# Bordetella pertussis thiG (Thiazole synthase)

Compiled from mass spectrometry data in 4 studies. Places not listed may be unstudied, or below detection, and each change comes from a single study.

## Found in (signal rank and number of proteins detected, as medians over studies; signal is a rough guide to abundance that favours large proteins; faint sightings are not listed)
- cultured cells [rank 250 of 1500 (4 studies, 200 to 300)]

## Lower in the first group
- hfq deletion vs wild type, both in iron-replete medium, in Bordetella pertussis Tohama I cultured in Steiner-Scholte medium: 1.7-fold (n=4)
- hfq deletion vs wild type, both in iron-depleted medium, in Bordetella pertussis Tohama I cultured in Steiner-Scholte medium: 1.5-fold (n=4)